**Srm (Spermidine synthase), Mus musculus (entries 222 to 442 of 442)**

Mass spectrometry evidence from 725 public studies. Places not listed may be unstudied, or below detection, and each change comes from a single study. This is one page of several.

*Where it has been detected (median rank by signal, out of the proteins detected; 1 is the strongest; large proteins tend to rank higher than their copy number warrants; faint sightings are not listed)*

- synovial fluid | no. 940 of 2000 (1 study)
- spermatogonia | no. 1600 of 5900 (2 studies, 1600 to 1700)
- intestinal organoids | no. 1400 of 4600 (3 studies, 330 to 1500)
- frontal cortex | no. 1600 of 5400 (2 studies, 1200 to 1900)
- saliva | no. 1100 of 2700 (1 study)
- cochlea | no. 770 of 1300 (1 study)
- forebrain excitatory neurons | no. 1500 of 4700 (1 study)
- intestine | no. 1900 of 7600 (3 studies, 1300 to 2500)
- lung | no. 1700 of 6300 (15 studies, middle half 1300 to 2300)
- podocytes | no. 1600 of 5500 (2 studies, 880 to 2400)
- dentate gyrus granule cell layer | no. 1400 of 3700 (1 study)
- KPK cells | no. 1400 of 3700 (1 study)
- cerebral cortex | no. 1600 of 4500 (15 studies, middle half 1200 to 1700)
- aortic root | no. 1200 of 2400 (1 study)
- spinal cord stem cell cultures | no. 1600 of 4900 (1 study)
- induced regulatory T cells | no. 1400 of 3800 (1 study)
- cornea | no. 790 of 1100 (1 study)
- bone marrow-derived macrophages (Mus musculus with Mycobacterium avium) | no. 1100 of 2100 (1 study)
- splenic CD4+ T cells | no. 980 of 1700 (1 study)
- RIL-175 cells | no. 1000 of 1900 (1 study)
- tendon | no. 1300 of 3000 (2 studies, 1100 to 1500)
- thalamus | no. 2300 of 8800 (1 study)
- nucleus accumbens | no. 1000 of 1900 (3 studies, 440 to 1200)
- dorsal root ganglion | no. 2200 of 7900 (3 studies, 2000 to 2600)
- blood basophils | no. 1500 of 3700 (1 study)
- cultured hippocampal neurons | no. 1600 of 4400 (1 study)
- mini-oocytes | no. 1900 of 6000 (1 study)
- medial prefrontal cortex | no. 1200 of 2400 (1 study)
- kidney glomerulus | no. 2400 of 8800 (1 study)
- caudate putamen | no. 960 of 1500 (1 study)
- cortical projection neurons | no. 960 of 1400 (1 study)
- brown adipose tissue | no. 1700 of 4700 (8 studies, middle half 1300 to 2000)
- Hoxb8-derived neutrophils | no. 1600 of 3900 (1 study)
- colon (Mus musculus with Citrobacter rodentium) | no. 1800 of 4700 (1 study)
- peritoneal mast cells | no. 1800 of 4700 (1 study)
- blood myeloid cells | no. 2000 of 6000 (1 study)
- retina | no. 1800 of 4600 (8 studies, middle half 1400 to 1900)
- kidney abscess (Mus musculus with Staphylococcus aureus) | no. 1200 of 2100 (1 study)
- heart left ventricle | no. 1900 of 5000 (1 study)
- hepatocytes | no. 1700 of 3900 (5 studies, 380 to 4300)
- spermatocytes | no. 2300 of 7000 (1 study)
- forebrain | no. 2400 of 7600 (1 study)
- pancreatic ductal adenocarcinoma xenograft (Homo sapiens with Mus musculus) | no. 1500 of 2800 (1 study)
- diaphragm | no. 2200 of 6100 (1 study)
- cecum | no. 1800 of 4200 (1 study)
- ileum | no. 2200 of 6100 (1 study)
- proximal colon | no. 2200 of 5900 (1 study)
- olfactory bulb | no. 1700 of 3600 (3 studies, 730 to 1900)
- hippocampal CA pyramidal cell layer | no. 1700 of 3800 (1 study)
- cerebrospinal fluid | no. 1300 of 2200 (3 studies, 850 to 1500)
- prefrontal cortex | no. 2200 of 5600 (4 studies, 1700 to 3200)
- distal colon | no. 2200 of 6000 (1 study)
- bone marrow-derived dendritic cells | no. 1600 of 2900 (2 studies, 1400 to 1700)
- brain endothelial cells | no. 2300 of 6400 (2 studies, 1200 to 3400)
- alveolar macrophages | no. 1800 of 4000 (1 study)
- Th17 cells | no. 2000 of 4600 (2 studies, 370 to 3700)
- small intestine epithelium | no. 2000 of 4200 (2 studies, 1700 to 2200)
- liver sinusoidal endothelial cells | no. 2500 of 6500 (1 study)
- bone marrow-derived dendritic cells (Mus musculus with Murine coronavirus) | no. 1600 of 2600 (1 study)
- neural retina | no. 2500 of 6200 (2 studies, 1900 to 3200)
- abscess interface (Mus musculus with Staphylococcus aureus) | no. 1500 of 2200 (1 study)
- kidney | no. 2500 of 5900 (16 studies, middle half 2100 to 2800)
- testis | no. 2900 of 7800 (4 studies, 900 to 3300)
- soleus muscle | no. 2300 of 4800 (5 studies, 1500 to 3000)
- sperm | no. 2300 of 4600 (2 studies, 1900 to 2700)
- heart | no. 2400 of 4800 (14 studies, middle half 1800 to 2800)
- cortical GFP-negative cells | no. 2200 of 3900 (2 studies, 1800 to 2600)
- ventral tegmental area | no. 2000 of 3200 (1 study)
- bone marrow inflammatory monocytes | no. 2900 of 6700 (1 study)
- KP-1 cells | no. 2100 of 3600 (1 study)
- skeletal muscle | no. 2200 of 3800 (7 studies, 1100 to 3500)
- quadriceps muscle | no. 2000 of 3100 (1 study)
- alveolar type 2 cells | no. 2200 of 3700 (1 study)
- cortical thymic epithelial cells | no. 2000 of 2900 (1 study)
- liver endothelial cells | no. 2400 of 4100 (1 study)
- gastric epithelial cells | no. 2500 of 4400 (1 study)
- glomerulus | no. 3000 of 6300 (3 studies, 2400 to 5200)
- right atrium | no. 2900 of 5500 (2 studies, 2800 to 2900)
- intestinal epithelial cells | no. 3300 of 7300 (1 study)
- right ventricle | no. 2800 of 4900 (3 studies, 2700 to 3200)
- left ventricle | no. 2900 of 4900 (4 studies, 2800 to 2900)
- muscle | no. 2400 of 3500 (1 study)
- left atrium | no. 3000 of 5300 (2 studies, 3000 to 3100)
- circle of Willis | no. 2700 of 4000 (1 study)
- cardiomyocytes | no. 3300 of 5800 (2 studies, 3100 to 3500)
- liver-recruited macrophages | no. 3000 of 4600 (1 study)
- round spermatids | no. 3500 of 6100 (2 studies, 3400 to 3700)
- colon epithelial cells | no. 4100 of 6800 (3 studies, 630 to 4300)
- kidney tubules | no. 4100 of 6600 (1 study)
- hippocampal graft (Homo sapiens with Mus musculus) | no. 5100 of 7600 (1 study)

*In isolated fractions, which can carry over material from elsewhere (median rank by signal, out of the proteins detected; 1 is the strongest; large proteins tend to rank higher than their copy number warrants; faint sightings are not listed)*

- C2C12 cells, cytoplasm | no. 220 of 6900 (1 study)
- mesothelial cells, cytosol | no. 180 of 4200 (1 study)
- bone marrow, cytoplasm | no. 250 of 7300 (1 study)
- hepatic stellate cells, cytosol | no. 180 of 3100 (1 study)
- embryonic fibroblasts, cytoplasm | no. 150 of 2000 (1 study)
- embryonic stem cells, nucleus | no. 270 of 4200 (1 study)
- embryonic stem cells, cytosol | no. 250 of 3300 (1 study)
- MIN6 cells, culture medium | no. 140 of 1100 (1 study)
- stem cells, chromatin | no. 360 of 4300 (1 study)
- cortical neuron neurites, neurites | no. 370 of 4500 (1 study)
- primary myoblasts, cytoplasm | no. 340 of 3800 (1 study)
- T-cell blasts, exosomes | no. 350 of 3500 (1 study)
- Neuro-2a cells, soluble fraction | no. 220 of 1300 (1 study)
- fibroblasts, culture medium | no. 280 of 1900 (2 studies, 260 to 290)
- small intestinal epithelial cells, cytosol | no. 470 of 4900 (1 study)
- embryonic fibroblasts, culture medium | no. 350 of 2300 (2 studies, 310 to 390)
- MH-S cells, extracellular vesicles | no. 500 of 4300 (1 study)
- bone marrow c-Kit+ cells, culture medium | no. 250 of 1000 (1 study)
- cortical cultures, culture medium (Mus musculus with Human alphaherpesvirus 1) | no. 390 of 2600 (1 study)
- E0771 LM2 cells, plasma membrane | no. 470 of 3300 (1 study)
- cortical neuron soma, soma | no. 640 of 5800 (1 study)
- bone marrow neutrophils, neutrophil extracellular traps | no. 580 of 4600 (1 study)
- Renca cells, extracellular vesicles | no. 250 of 840 (1 study)
- cortical cultures, culture medium | no. 470 of 2500 (1 study)
- bone marrow neutrophils, neutrophil extracellular traps (Mus musculus with SFTS virus) | no. 650 of 4200 (1 study)
- SCLC cells, extracellular vesicles | no. 520 of 2300 (1 study)
- hippocampus, cytosol | no. 970 of 7800 (1 study)
- T-cell blasts, T-cell immunological synaptosomes | no. 650 of 3300 (1 study)
- cerebral cortex, cytosol | no. 1100 of 8200 (1 study)
- brain endothelial cells, extracellular vesicles | no. 880 of 4900 (1 study)
- iKras PDAC cells, OOPS organic phase | no. 710 of 2800 (1 study)
- cerebral cortex, synaptoneurosomes | no. 1300 of 8600 (1 study)
- bone marrow, membranes | no. 1300 of 8500 (1 study)
- cancer-associated fibroblasts, culture medium | no. 820 of 3400 (1 study)
- frontal cortex, synaptosomes | no. 770 of 3000 (1 study)
- embryonic stem cells, chromatin | no. 1100 of 5700 (2 studies, 940 to 1300)
- embryonic fibroblasts, membranes | no. 920 of 3700 (1 study)
- striatum, synaptosomes | no. 1400 of 7800 (1 study)
- liver, cytoplasm | no. 1300 of 6600 (1 study)
- astrocytes, culture medium | no. 940 of 3400 (1 study)
- gonadal white adipocytes, culture medium | no. 1400 of 6900 (1 study)
- liver, post-nuclear supernatant | no. 1100 of 3800 (1 study)
- mesothelial cells, membranes | no. 1400 of 6000 (1 study)
- C2C12 cells, nucleus | no. 1500 of 5800 (1 study)
- hippocampus, synaptosomes | no. 1800 of 6600 (2 studies, 1400 to 2200)
- cerebral cortex, synaptosomes | no. 2000 of 8100 (1 study)

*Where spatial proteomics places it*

- cytosol | liver, E14TG2a cells, RAW264.7 cells

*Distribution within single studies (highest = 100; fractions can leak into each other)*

- liver 100, brain 92, kidney 35
- thymus 100, spleen 53, lung 32
- BV-2 cells 100, microglia 18, cultured microglia 17
- liver 100, brain 70, kidney 41
- bone marrow 100, spleen 67, small intestine 64, brain 56, down to kidney 10
- paw skin 100, sciatic nerve 59, dorsal spinal cord 53, dorsal root ganglion 31
- fractions of neural stem cells: cytosol 100, whole 49, nucleus 6
- fractions of 4T1 cells: small extracellular vesicles 100, large extracellular vesicles 95, blebbisomes 93, 2800 g pellet 57, down to motile vesicles 25

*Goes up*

- LPS + IL-4 stimulation vs naive, in primary B cells from mouse lymph nodes, activated in culture: 8.4x (n=3)
- activated vs naive, in primary B cells from mouse lymph nodes: 6.8x (n=3)
- LPS and IL-4 (24 h) vs naive, in CD19+ B cells sorted from lymph nodes of adult C57BL/6 mice: 4.9x (n=3)
- TLR9 ligand added vs none, in wild-type B cells stimulated with anti-IgM and anti-CD40, in splenic CD23+ B cells from mice, purified and stimulated in vitro: 1.4x (n=4)
- TLR9 ligand added vs none, in Rock1 knockout B cells stimulated with anti-IgM and anti-CD40, in splenic CD23+ B cells from mice, purified and stimulated in vitro: 1.4x (n=4)
- anti-CD40 (40 h) vs naive, in B cells purified from lymph nodes of adult C57BL/6 mice: 2.8x (n=3)
- anti-CD40 + IL-4 (40 h) vs naive, in B cells purified from lymph nodes of adult C57BL/6 mice: 3.8x (n=3)
- anti-IgM (40 h) vs naive, in B cells purified from lymph nodes of adult C57BL/6 mice: 5.8x (n=3)
- anti-IgM + anti-CD40 (40 h) vs naive, in B cells purified from lymph nodes of adult C57BL/6 mice: 8.2x (n=3); this study has 2 more such comparisons
- Candida albicans infection (5 days) vs PBS injection, in flow-sorted bone marrow neutrophils of adult mice: 1.6x (n=3)
- sorafenib vs DMSO, in C2C12 mouse myotubes: 1.9x (n=3)
- CD3/CD28 stimulation for 48 h vs not stimulated, Foxk1 knockout, in CD8+ T cells from wild-type mice: 3.4x (n=4)
- neonatal vs normal-hearing adult, in cochleae of male BALB/c mice vs cochleae of adult male BALB/c mice: 3.2x (n=3)
- day 3 vs day 0 of reprogramming, CYLD-deficient, in mouse embryonic fibroblasts and early iPSC colonies during reprogramming with Yamanaka factors: 2.2x (n=3)
- 48 h of epiblast-like cell induction vs untreated, in mouse embryonic stem cells (E14TG2a) differentiated towards epiblast-like cells: 1.9x (n=4)
- epiblast-like stem cells (72 h) vs 2iL ground state, in mouse E14Tg2a embryonic stem cells: 1.7x (n=3)
- 2iL to serum/LIF for 3 days vs 2iL, in mouse E14Tg2a embryonic stem cells: 1.7x (n=3)
- epiblast-like cells (48 h differentiation) vs naive embryonic stem cells, both wild type, in epiblast-like cells differentiated for 48 h from mouse J1 embryonic stem cells vs naive mouse J1 embryonic stem cells cultured in 2i/LIF: 1.6x (n=3)
- LPS (24 h) vs untreated, in immortalized mouse macrophages (wild type): 1.5x (n=3)
- LPS (24 h) vs untreated, in MARCKS knockout cells, in immortalized mouse macrophages with CRISPR MARCKS knockout: 1.5x (n=3)
- unilateral ureteral obstruction vs sham operation, in kidney of adult mice: 1.7x (n=5)
- sepsis-associated acute kidney injury vs sepsis without kidney injury, both 24 h after LPS, in kidney of adult male C57BL/6 mice: 1.6x (n=6)
- ischemia-reperfusion injury vs sham, both on control diet, in kidney of male mice: 1.6x (n=3)
- MYC-driven hepatocellular carcinoma (MYC on) vs normal liver (MYC off), in liver of LAP-tTA/tetO-MYC mice: 2.9x (n=9)
- liver-specific Lonp1 knockout vs wild type, in liver of mice: 1.8x (n=3)
- IgE, IL-4 and IL-33 vs untreated, in cultured primary mouse mast cells: 1.5x (n=4)
- low arginine vs normal arginine medium, both with DMSO, in mouse MBEC4 brain microvascular endothelial cells: 1.6x (n=3)
- low arginine vs normal arginine medium, both with GCN2iB, in mouse MBEC4 brain microvascular endothelial cells: 1.5x (n=3)
- 24 h activation with anti-CD3/CD28 vs resting, young mice, in naive CD4+ T cells purified from spleens of mice: 4.9x (n=3)
- valinomycin vs vehicle, in mouse NIH-3T3 fibroblasts: 2.1x (n=3)
- postnatal day 5 vs day 2, in oocytes isolated from mouse ovaries: 2.1x (n=6)
- chronic hypoxia added to high-fat diet and L-NAME vs high-fat diet and L-NAME alone, in right ventricle of adult mice: 1.6x (n=5)
- corneal abrasion (18 h) vs basal, in Pax6+/+ mice, in tears of adult female mice: 1.7x (n=5)
- human aromatase overexpression (AROM+) vs wild type, in testis of 11-month-old male mice: 2.5x (n=3)
- Mov10l1 conditional knockout vs littermate control, in testes of adult mice: 3.2x (n=5)

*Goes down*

- trametinib plus nintedanib (7 days) vs untreated, in secreted proteins in concentrated culture supernatant of mouse 9091 pancreatic cancer cells: 1.8x (n=3)
- Myc knockout vs control, in splenic follicular B cells from mice, sorted and activated in culture with anti-IgM and IL-4 for 24 h: 2.8x (n=3)
- rapamycin vs no rapamycin, both with anti-IgM + anti-CD40 + IL-4, in primary B cells from mouse lymph nodes, activated in culture: 1.7x (n=3)
- M1 polarisation vs M0, wild-type macrophages, in conditioned medium (secretome) of cultured wild-type mouse bone marrow-derived macrophages: 2.2x (n=4)
- 4 weeks vs 1 week of age, in brain of C57BL/6J mice: 1.7x (n=9)
- oxaliplatin (50 uM, 48 h) vs vehicle, in cultured dorsal root ganglion explants of adult wild-type mice: 1.6x (n=4)
- CYLD-deficient vs wild-type, day 3 of reprogramming, in mouse embryonic fibroblasts and early iPSC colonies during reprogramming with Yamanaka factors: 1.9x (n=3)
- CYLD-deficient vs wild-type, day 4 of reprogramming, in mouse embryonic fibroblasts and early iPSC colonies during reprogramming with Yamanaka factors: 1.8x (n=3)
- 2i + LIF medium vs serum + LIF medium, in 46C mouse embryonic stem cells: 1.6x (n=2)
- 72 h vs 0 h, in mouse embryonic stem cell-derived gastruloids: 1.6x (n=3)
- day 4 neutrophils vs day 0 progenitors, control cells, in neutrophils differentiated from mouse Hoxb8 cells for 4 days vs mouse Hoxb8 cell-derived progenitors, before differentiation: 3.1x (n=3)
- 4 weeks vs 1 week of age, in kidney of C57BL/6J mice: 1.9x (n=10)
- high-fat diet vs regular chow diet, 6 months, in liver of Ldlr-deficient mice: 1.8x (n=6)
- long-acting glucagon analogue vs vehicle, chow diet, in liver of mice: 1.6x (n=4)
- lorlatinib vs DMSO, in mouse lung tumor-derived cells expressing Eml4-Alk variant 3: 1.8x (n=4)
- osmotic stress (sucrose 450 mosm/L, 24 h) vs control medium, both Bpgm knockdown, in mouse embryonic fibroblast (MEF) cells: 1.5x (n=5)
- tirapazamine-resistant subline (kept in 5 µM tirapazamine) vs parental line, in mouse MH22a hepatoma cells: 1.4x (n=3)
- 4F mini-oocytes (day 21) vs in vivo fully grown oocytes, in oocyte-like cells (mini-oocytes) induced in culture from mouse embryonic stem cells vs fully grown oocytes collected from ovaries of mice: 6.2x (n=3)
- 8F mini-oocytes (day 21) vs in vivo fully grown oocytes, in oocyte-like cells (mini-oocytes) induced in culture from mouse embryonic stem cells vs fully grown oocytes collected from ovaries of mice: 3x (n=3)

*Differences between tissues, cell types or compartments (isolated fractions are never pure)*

- MoVes vs small EVs, in extracellular vesicles from mouse 4T1 breast cancer cells: 3.3x lower (n=3)
- MoVes vs large EVs, in extracellular vesicles from mouse 4T1 breast cancer cells: 4.1x lower (n=3)
- brain capillary fraction vs whole brain lysate, in Mus musculus: 4.5x lower (n=4)
- isolated brain endothelial cells vs full brain tissue, in Mus musculus: 4.3x lower (n=4)
- cerebellum vs frontal cortex, in Mus musculus: 1.6x lower (n=8)
- dorsal spinal cord vs dorsal root ganglia, in Mus musculus: 1.7x higher (n=6)
- kidney vs brain, in Mus musculus: 2.6x lower (n=2)
- kidney vs brain, in Mus musculus: 1.7x lower (n=2)
- kidney vs liver, ZT7, in Mus musculus nuclear extract: 2x lower (n=3)
- kidney vs liver, ZT10, in Mus musculus nuclear extract: 2.9x lower (n=3)
- liver vs brain, in Mus musculus: 1.4x higher (n=2)
- lung vs kidney, in Mus musculus: quantified only in lung (n=3)
- lung vs liver, ZT10, in Mus musculus nuclear extract: 2.2x lower (n=3)
- nucleus vs whole cell input, in mouse neural stem cells: 8.9x lower (n=4)
- nucleus vs cytosol, in mouse neural stem cells: 18x lower (n=4)
- preCFU-E vs preMegE, both wild type, in Mus musculus: 1.5x higher (n=3)
- epithelial cell-enriched fraction vs whole jejunum tissue, in Mus musculus: 2.6x lower (n=9)
- exosomes vs parental cell lysate, in Mus musculus T-cell blasts: 28x lower (n=3)
- TIS vs parental cell lysate, in Mus musculus T-cell blasts: 12x lower (n=3)
- tendon vs central muscle, in soleus muscle of mice, dissected into parts: 7.7x higher (n=4)
- tendon vs muscle-tendon junction, in soleus muscle of mice, dissected into parts: 7x higher (n=4)
- thymus vs spleen, in Mus musculus: 1.6x higher (n=3)